Homo sapiens PLPP6 (Polyisoprenoid diphosphate/phosphate phosphohydrolase PLPP6) [Q8IY26]

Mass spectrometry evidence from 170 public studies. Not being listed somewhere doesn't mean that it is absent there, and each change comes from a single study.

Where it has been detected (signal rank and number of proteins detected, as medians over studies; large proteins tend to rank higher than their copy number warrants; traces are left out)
  jejunal enteroids: rank 2400 of 6700 (1 study)
  jejunal mucosa: rank 2600 of 6400 (1 study)
  prostate tumor orthograft (Homo sapiens with Mus musculus): rank 1800 of 3000 (1 study)
  BE(2)-C cells: rank 2900 of 7400 (1 study)
  OV231 cells: rank 2900 of 7200 (1 study)
  LNCaP cells: rank 2700 of 6300 (5 studies, 1900 to 4000)
  KYSE-270 cells: rank 3400 of 8300 (1 study)
  iPSC-derived cardiomyocytes: rank 4000 of 11000 (1 study)
  T-REx-293 cells: rank 3800 of 8900 (1 study)
  jejunal enterocytes: rank 3200 of 6200 (1 study)
  hepatocytes: rank 2900 of 5200 (2 studies, 2700 to 3200)
  exocrine pancreas: rank 3400 of 6700 (1 study)
  MCF-7 cells: rank 3400 of 6900 (5 studies, 2900 to 4900)
  organotypic epidermis: rank 3400 of 6700 (1 study)
  A673 cells: rank 3400 of 6300 (1 study)
  HepG2 cells: rank 3800 of 8000 (10 studies, middle half 3500 to 4500)
  MV4-11 cells: rank 3500 of 6700 (3 studies, 2600 to 6400)
  granulosa cells: rank 3300 of 5700 (1 study)
  SH-SY5Y cells: rank 4000 of 8000 (6 studies, 2200 to 6400)
  skin organoid epidermis: rank 3800 of 7100 (1 study)
  primary hepatocytes: rank 3400 of 5400 (2 studies, 3300 to 3500)
  A549-ACE2 cells: rank 3500 of 5700 (1 study)
  iPSC-derived neurons: rank 4200 of 8200 (2 studies, 3200 to 5300)
  liver: rank 3700 of 6200 (2 studies, 3200 to 4100)
  OVCAR-3 cells: rank 4400 of 8700 (2 studies, 2100 to 6700)
  iPSC-derived dopaminergic neurons: rank 4400 of 8800 (1 study)
  A549 cells: rank 4100 of 7700 (4 studies, 3700 to 6400)
  prostate cancer cells: rank 4700 of 9600 (1 study)
  A549-ACE2 cells (Homo sapiens with Severe acute respiratory syndrome coronavirus 2): rank 3600 of 5700 (1 study)
  iPSC-derived retinal pigment epithelium: rank 4200 of 7600 (1 study)
  induced pluripotent stem cells: rank 4300 of 8000 (4 studies, 3400 to 4500)
  2-cell embryo: rank 3800 of 6100 (1 study)
  THP-1 cells: rank 3900 of 6300 (2 studies, 3400 to 4400)
  VL-17A cells: rank 3800 of 6100 (1 study)
  Huh7 cells: rank 4700 of 9000 (4 studies, 3500 to 7600)
  iPSC-derived midbrain dopaminergic neurons: rank 4000 of 6800 (2 studies, 3700 to 4400)
  iPSC-derived endothelial cells: rank 4000 of 6700 (1 study)
  TT cells: rank 4400 of 8100 (1 study)
  HEK293T cells: rank 4300 of 7500 (8 studies, middle half 3500 to 4800)
  blastocyst: rank 3800 of 5800 (1 study)
  22Rv1 cells: rank 3700 of 5600 (2 studies, 3600 to 3800)
  OE33 cells: rank 3800 of 5500 (1 study)
  embryonic stem cells: rank 4700 of 8300 (2 studies)
  prostate cancer organoids: rank 4300 of 7100 (1 study)
  adrenal gland: rank 4300 of 6900 (2 studies, 3700 to 5000)
  THP-1 macrophages: rank 4400 of 7100 (1 study)
  K029A cells: rank 4100 of 6300 (1 study)
  HEK293 cells: rank 4400 of 7200 (12 studies, middle half 3100 to 5000)
  A549-ACE2 cells (Homo sapiens with Severe acute respiratory syndrome-related coronavirus): rank 4000 of 5700 (1 study)
  T47D cells: rank 4200 of 6400 (2 studies, 4100 to 4300)
  neural stem cells: rank 4800 of 8400 (2 studies, 4200 to 5500)
  CD4+ T cells: rank 4700 of 7700 (2 studies, 4100 to 5300)
  enteroids: rank 4300 of 6300 (1 study)
  LS180 cells: rank 5600 of 11000 (1 study)
  LS1034 cells: rank 4800 of 7900 (1 study)
  HAP1 cells: rank 4800 of 7800 (4 studies, 4400 to 5800)
  PSN1 cells: rank 5200 of 8900 (1 study)
  pancreatic islets: rank 4600 of 6900 (1 study)
  hESC-derived organoids: rank 4600 of 7200 (1 study)
  colorectal cancer organoids: rank 4400 of 6400 (1 study)
  SW480 cells: rank 4600 of 6900 (1 study)
  medulloblastoma: rank 5000 of 8200 (1 study)
  HUVEC: rank 4700 of 7300 (2 studies, 3800 to 5700)
  medulloblastoma tumor: rank 5100 of 8300 (1 study)
  BT-20 cells: rank 5000 of 8100 (1 study)
  K562 cells: rank 4800 of 7300 (2 studies, 3700 to 5900)
  blood outgrowth endothelial cells: rank 5200 of 8300 (1 study)
  THP-1 macrophages (Homo sapiens with Vaccinia virus): rank 4800 of 7200 (1 study)
  colon goblet cells: rank 4700 of 6800 (1 study)
  Flp-In T-REx 293 cells: rank 5200 of 8300 (1 study)
  HT-1080 cells: rank 5400 of 8900 (1 study)
  mesangial cells: rank 4800 of 6800 (1 study)
  iPSC-derived neural cells: rank 5300 of 8300 (1 study)
  SW1463 cells: rank 5400 of 8600 (1 study)
  PC-3 cells: rank 5400 of 8300 (2 studies, 4600 to 6200)
  cultured cancer cells: rank 5400 of 8300 (1 study)
  SK-MEL-28 cells: rank 6300 of 11000 (1 study)
  MCF10A cells: rank 5300 of 7800 (2 studies, 4300 to 6400)
  lung endothelial cells: rank 5700 of 8500 (1 study)
  mobilized peripheral blood CD34+ cells: rank 5600 of 8300 (1 study)
  HEK293 Flp-In cells: rank 5700 of 8400 (1 study)
  trophectoderm-like cells: rank 5900 of 8600 (1 study)
  NCI-H660 cells: rank 6300 of 9500 (1 study)
  head and neck squamous cell carcinoma tumor: rank 6300 of 9200 (1 study)
  Merkel cell carcinoma xenograft tumor (Homo sapiens with Mus musculus): rank 7100 of 11000 (1 study)

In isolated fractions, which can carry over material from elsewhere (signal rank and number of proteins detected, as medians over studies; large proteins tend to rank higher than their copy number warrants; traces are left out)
  AMO-1 cells, cell surface: rank 340 of 3400 (1 study)

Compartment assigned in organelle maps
  endoplasmic reticulum: THP-1 cells, iNeurons, A549 cells

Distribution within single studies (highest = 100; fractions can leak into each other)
  bone cancer cell lines 100, prostate cancer cell lines 64, urinary tract cancer cells 63, upper aerodigestive tract cancer cell lines 61, down to thyroid cancer cells 16
  HCC1954 cells 100, HCC70 cells 93, MCF7 cells 86, LCC2 cells 67, down to BT-549 cells 47
  hepatocytes 100, liver sinusoidal endothelial cells 17, hepatic stellate cells 17
  380 cells 100, TALL-104 cells 95, COG-LL-317 cells 94, MHH-CALL-4 cells 94, down to ALL-PO cells 38
  KYSE-270 cells 100, TT cells 92, COR-L24 cells 23
  HepG2 cells 100, Hep3B cells 50, SNU-182 cells 48, Huh7 cells 37, down to PH5CH hepatocytes 11
  HepG2 cells 100, Hep3B cells 50, SNU-182 cells 48, Huh7 cells 37, down to PH5CH-LTm cells 10

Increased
  22Rv1 prostate cancer cells vs benign RWPE-1 cells, both in MEM — human 22Rv1 prostate cancer cells vs human RWPE-1 benign prostate epithelial cells — 2.4x (n=3)
  gemcitabine plus JNK-IN-8 vs gemcitabine alone — human A375 melanoma cells — 1.9x (n=3)
  vemurafenib (24 h) vs untreated — human A375 melanoma cells — 1.7x (n=3)
  adrenocortical tumour vs normal adrenal tissue — adrenal gland tissue from children — 1.9x (n=32)
  osteogenic induction for 14 days vs growth medium (day 0), mock control cells — human ASC/TERT1 adipose-derived mesenchymal stem cells carrying an empty vector — 1.7x (n=3)
  ancestral SARS-CoV-2 (7 days) vs not infected — human Calu-3 lung adenocarcinoma cells — 1.4x (n=3)
  cortical organoids (IDMA medium) vs undifferentiated iPSCs — 10-week cortical organoids differentiated from human induced pluripotent stem cells vs human induced pluripotent stem cells (UCLiOO017-A-1 line) — quantified only in IDMA organoid (n=3)
  embryoid body differentiation vs undifferentiated stem cells — embryoid bodies differentiated from human HS980 embryonic stem cells vs human HS980 embryonic stem cells — 1.6x (n=3)
  STIL vs FOXJ1-negative epithelium — laser-microdissected epithelial cells from human fallopian tube lesions and high-grade serous carcinoma — 1.7x (n=8)
  CB093 (24 h) vs DMSO — human HCT-116 colon cancer cells — 1.6x (n=4)
  chronic heat stress 39 °C for 4 days vs 37 °C, wild type — human HEK293T cells — 1.5x (n=3)
  NDUFB10 knockout vs wild type — human HEK293T cells — 1.6x (n=3)
  Torin2 (24 h) vs DMSO — human HMC3 microglial cells — 2.2x (n=3)
  day 17 of differentiation vs day 0 — human induced pluripotent stem cells differentiated into keratinocytes in culture — 2.1x (n=5)
  day 7 of neuronal differentiation vs undifferentiated iPSCs — human KOLF2.1J iPSCs differentiated into neurons in culture — 1.9x (n=5)
  day 14 of neuronal differentiation vs undifferentiated iPSCs — human KOLF2.1J iPSCs differentiated into neurons in culture — 2.3x (n=5)
  day 21 of neuronal differentiation vs undifferentiated iPSCs — human KOLF2.1J iPSCs differentiated into neurons in culture — 2.3x (n=5)
  day 28 of neuronal differentiation vs undifferentiated iPSCs — human KOLF2.1J iPSCs differentiated into neurons in culture — 2.1x (n=5)
  day 4 of differentiation vs day 0 iPSCs — human Ff-I01 iPSCs differentiated into hepatocyte-like cells in 2D culture — 3x (n=2)
  day 7 of differentiation vs day 0 iPSCs — human Ff-I01 iPSCs differentiated into hepatocyte-like cells in 2D culture — 2.1x (n=3)
  day 9 of differentiation vs day 0 iPSCs — human Ff-I01 iPSCs differentiated into hepatocyte-like cells in 2D culture — 1.7x (n=3)
  day 11 of differentiation vs day 0 iPSCs — human Ff-I01 iPSCs differentiated into hepatocyte-like cells in 2D culture — 2.2x (n=3); this study has 3 more such comparisons
  chronic BRAF-inhibitor resistant vs parental, both DMSO-treated — human K029A melanoma cells — 3.3x (n=3)
  hepatocellular carcinoma vs intrahepatic cholangiocarcinoma on normal liver — fresh-frozen tumour tissue from patients with liver or bile duct cancers — 4.3x (n=6)
  LNCaP prostate cancer cells vs benign RWPE-1 cells, both in MEM — human LNCaP prostate cancer cells vs human RWPE-1 benign prostate epithelial cells — 4.1x (n=3)
  10 nM R1881 vs ethanol vehicle — human LNCaP cells grown in charcoal-stripped serum medium — 3.5x (n=3)
  compound T (48 h) vs DMSO — human LNCaP cells — 1.9x (n=3)
  day 15 of differentiation vs day 0, wild type — human LUHMES cells differentiated towards neurons in culture — quantified only in WT day 15 (n=3)
  long-term estrogen-deprived (LTED) vs parental, both serum-starved and unstimulated — human MCF7 breast cancer cells — 1.7x (n=3)
  long-term estrogen-deprived (LTED) cells in their own estrogen-free medium vs parental cells in normal medium — human MCF7 breast cancer cells — 1.9x (n=3)
  long-term estrogen deprivation vs parental regular medium — human MCF7 breast cancer cells — 1.8x (n=3)
  DOT1L inhibitor plus EZH2 inhibitor vs DMSO — human OCI-Ly18 diffuse large B cell lymphoma cells — 1.7x (n=4)
  PC3 prostate cancer cells vs benign RWPE-1 cells, both in MEM — human PC3 prostate cancer cells vs human RWPE-1 benign prostate epithelial cells — 1.7x (n=3)
  compound T (48 h) vs DMSO — human PC3 cells — 1.6x (n=3)
  differentiated vs undifferentiated, wild type — human SH-SY5Y neuroblastoma cells — 1.9x (n=3)
  SW620 vs SW480 cells — human SW620 colorectal adenocarcinoma cells vs human SW480 colorectal adenocarcinoma cells — 1.5x (n=3)
  1 nM R1881 for 28 h vs DMSO — human VCaP prostate cancer cells after 2 days in hormone-deprived medium — 1.7x (n=3)

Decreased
  HIV-1 and SARS-CoV-2 co-infection vs mock — primary human brain astrocytes cultured from healthy cortical tissue — 1.6x (n=3)
  MLN4924 (2 µM, 24 h) vs DMSO — human HEK293T cells — 1.8x (n=3)
  MG132 vs DMSO in complete medium — human HEK293T cells — 3.3x (n=4)
  MG132 vs DMSO in cysteine-free medium — human HEK293T cells — 1.8x (n=4)
  H1N1 (MOI 5, 5 days) vs mock infection — human iPSC-derived (KOLF2.1J) neurons differentiated for 21 days — 1.7x (n=3)
  HSV-1 (MOI 0.1, 5 days) vs mock infection — human iPSC-derived (KOLF2.1J) neurons differentiated for 21 days — 1.5x (n=3)
  basal-out suspension culture vs Matrigel culture, both in differentiation medium for 6 days — human jejunal enteroids derived from adult stem cells — 1.6x (n=4)
  CL1-5 cell line vs CL1-0 cell line — membrane proteins from human lung adenocarcinoma cell lines — 6.2x (n=3)
  radioresistant OE33R vs parental radiosensitive OE33P — human OE33 oesophageal adenocarcinoma cells — 1.5x (n=4)
  MPP8 knockout vs non-targeting control — human SK-N-BE2 neuroblastoma cells expressing Cas9 — quantified only in NTC control (n=3)
  MVA infection (12 h) vs mock-infected (12 h) — PMA-differentiated human THP-1 macrophages — 1.4x (n=2)
  MVA infection with cytosine arabinoside (12 h) vs mock-infected (12 h) — PMA-differentiated human THP-1 macrophages — 1.5x (n=2)
  temozolomide for 6 days vs untreated — human U251 glioblastoma cells under continuous temozolomide treatment — 3.6x (n=5)
  temozolomide for 10 days vs untreated — human U251 glioblastoma cells under continuous temozolomide treatment — 1.8x (n=5)
  temozolomide for 21 days vs untreated — human U251 glioblastoma cells under continuous temozolomide treatment — 2.1x (n=5)

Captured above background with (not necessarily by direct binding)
  ADAR1 p110 EAA mutant bait vs GFP control bait, no interferon — tagged-bait pull-downs from human Flp-In T-REx 293 cells — quantified only in p110 EAA untreated (n=3)
  ADAR1 p110 EAA mutant bait vs GFP control bait, interferon treated — tagged-bait pull-downs from human Flp-In T-REx 293 cells — quantified only in p110 EAA IFN (n=3)
  wild-type envelope pull-down vs control pull-down — anti-FLAG pull-downs from human HaCaT keratinocytes expressing FLAG-tagged dengue virus envelope protein — 3.9x (n=3)
  E273T envelope pull-down vs control pull-down — anti-FLAG pull-downs from human HaCaT keratinocytes expressing FLAG-tagged dengue virus envelope protein — 5.9x (n=3)
  wild-type envelope pull-down vs control pull-down — anti-FLAG pull-downs from human Huh7 cells expressing FLAG-tagged dengue virus envelope protein — 9x (n=3)
  E273T envelope pull-down vs control pull-down — anti-FLAG pull-downs from human Huh7 cells expressing FLAG-tagged dengue virus envelope protein — 12x (n=3)
  673A-MA probe pull-down vs DMSO no-probe control — streptavidin pull-downs from human cells with doxycycline-induced NRAS Q61R expression after 14 days of senescence induction — 8.6x (n=4)

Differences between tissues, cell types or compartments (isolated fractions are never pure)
  membrane/organelle fraction vs cytosol, resting cells — Homo sapiens CD4+ T cells — 6.5x higher (n=3)
  hepatic stellate cells vs hepatocytes — Homo sapiens — 5.1x lower (n=3)
  HepG2 cells vs PH5CH hepatocytes — Homo sapiens — 8.5x higher (n=3)
  liver sinusoidal endothelial cells vs hepatocytes — Homo sapiens — 5.6x lower (n=3)
  nucleus vs cytosol — human neural stem cells — 1.6x higher (n=4)

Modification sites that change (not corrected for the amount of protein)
  S26 phosphorylation (Q8IY26): 10% serum (10 min) vs untreated — human BT-474 cells — 11x higher (n=4)
  S26 phosphorylation (Q8IY26): 10% serum (10 min) vs untreated — human cardiac myocytes (HCM) in culture — 2.5x higher (n=4)
  S26 phosphorylation (Q8IY26): 10% serum (10 min) vs untreated — human DLD-1 cells — 4.3x higher (n=4)
  S26 phosphorylation (Q8IY26): 10% serum (10 min) vs untreated — human HepG2 cells — 3.5x higher (n=4)
  S26 phosphorylation (Q8IY26): 10% serum (10 min) vs untreated — human MIA PaCa-2 cells — 2.1x higher (n=4)
  S26 phosphorylation (Q8IY26): 10% serum (10 min) vs untreated — human ML-1 cells — 5.8x higher (n=4)
  S26 phosphorylation (Q8IY26): cisplatin for 24 h vs untreated, V5-CT45 cells — human OVCAR5 ovarian cancer cells — quantified only in CT45 cisplatin 24h (n=4)
  S26 phosphorylation (Q8IY26): 1Ins analog (10 nM, 15 min) vs unstimulated — human SH-SY5Y neuroblastoma cells, serum-starved for 4 h — 2x higher (n=6)
  S26 phosphorylation (Q8IY26): SCF (8 min) vs untreated — human skin-derived mast cells cultured from skin — quantified only in SCF 8 min (n=3)
  S26 phosphorylation (Q8IY26): SCF (30 min) vs untreated — human skin-derived mast cells cultured from skin — quantified only in SCF 30 min (n=3)
  S26 phosphorylation (Q8IY26): SCF (8 min) vs untreated — human skin-derived mast cells cultured from foreskin tissue — quantified only in SCF 8 min (n=3)
  S26 phosphorylation (Q8IY26): SCF (30 min) vs untreated — human skin-derived mast cells cultured from foreskin tissue — quantified only in SCF 30 min (n=3)
  S26 phosphorylation (Q8IY26): trametinib (1 µM, 2 h) vs DMSO — human WM239a melanoma cells stably expressing BRAF V600E — 8.3x lower (n=4)
  S61 phosphorylation (Q8IY26): USP7 inhibitor (2 h) vs untreated — human retinal pigment epithelial cells — 1.4x lower (n=3)
  S63 phosphorylation (Q8IY26): 30 min anti-IgM stimulation vs unstimulated, both with DMSO solvent — human BL-2 Burkitt lymphoma cells — 1.4x lower (n=2)
  S63 phosphorylation (Q8IY26): cisplatin for 24 h vs untreated, V5 control cells — human OVCAR5 ovarian cancer cells — quantified only in V5 cisplatin 24h (n=4)
  S63 phosphorylation (Q8IY26): USP7 inhibitor (4 h) vs untreated — human retinal pigment epithelial cells — 1.8x lower (n=2)
  S63 phosphorylation (Q8IY26): 8 days vs 0 min of differentiation — human pluripotent stem cells differentiating into cerebral organoids — 1.4x higher (n=4)
  S70 phosphorylation (Q8IY26): 10% serum (10 min) vs untreated — human cardiac myocytes (HCM) in culture — 5.4x lower (n=4)
  S70 phosphorylation (Q8IY26): glucagon vs vehicle — human hepatocellular carcinoma cells, phosphopeptide-enriched — quantified only in glucagon (n=4)
  S70 phosphorylation (Q8IY26): SCF (8 min) vs untreated — human skin-derived mast cells cultured from skin — 1.8x higher (n=3)
  S70 phosphorylation (Q8IY26): SCF (8 min) vs untreated — human skin-derived mast cells cultured from foreskin tissue — 1.8x higher (n=3)